**Trypanosoma cruzi TCDM_08893 (Aminoglycoside phosphotransferase domain-containing protein)**

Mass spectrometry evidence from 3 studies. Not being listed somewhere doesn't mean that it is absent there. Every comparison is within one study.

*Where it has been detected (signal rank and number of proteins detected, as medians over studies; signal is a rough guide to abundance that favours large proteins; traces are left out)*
- cultured cells  no. 820 of 3200 (3 studies, 370 to 930)
- cultured cells  no. 740 of 1900 (1 study)
- cultured cells (Trypanosoma cruzi with Rattus norvegicus)  no. 1500 of 3100 (1 study)

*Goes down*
- amastigotes vs epimastigotes, in Trypanosoma cruzi Sylvio X10 amastigotes purified from infected H9-C2 cardiomyocyte cultures vs Trypanosoma cruzi Sylvio X10 epimastigotes from axenic culture: 2.2-fold (n=4)